## Trypanosoma cruzi Putative 40S ribosomal protein S2 (C4B63_207g16) [A0A2V2UKR3]

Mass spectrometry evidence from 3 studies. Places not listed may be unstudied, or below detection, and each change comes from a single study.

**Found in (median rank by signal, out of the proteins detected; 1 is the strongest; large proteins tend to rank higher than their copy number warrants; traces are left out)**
cultured cells | no. 46 of 3200 (1 study)
cultured cells (Trypanosoma cruzi with Rattus norvegicus) | no. 660 of 3100 (1 study)

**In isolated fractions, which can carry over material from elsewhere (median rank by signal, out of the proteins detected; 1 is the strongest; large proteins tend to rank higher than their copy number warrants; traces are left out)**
cultured cells, soluble fraction | no. 58 of 2000 (1 study)

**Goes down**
Trypanosoma cruzi Sylvio X10 metacyclic trypomastigotes purified from culture vs Trypanosoma cruzi Sylvio X10 epimastigotes from axenic culture | metacyclic trypomastigotes vs epimastigotes | 4-fold (n=4)
Trypanosoma cruzi Sylvio X10 amastigotes purified from infected H9-C2 cardiomyocyte cultures vs Trypanosoma cruzi Sylvio X10 epimastigotes from axenic culture | amastigotes vs epimastigotes | 5.6-fold (n=4)
Trypanosoma cruzi Sylvio X10 cell culture-derived trypomastigotes from infected H9-C2 cardiomyocyte cultures vs Trypanosoma cruzi Sylvio X10 epimastigotes from axenic culture | cell-derived trypomastigotes vs epimastigotes | 1.8-fold (n=4)

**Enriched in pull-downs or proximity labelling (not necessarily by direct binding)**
tag pull-downs from Trypanosoma cruzi Dm28c epimastigotes expressing GFP-tagged proteins | eIF4E3-GFP pull-down vs GFP alone, nutritional stress | 2.4-fold (n=3)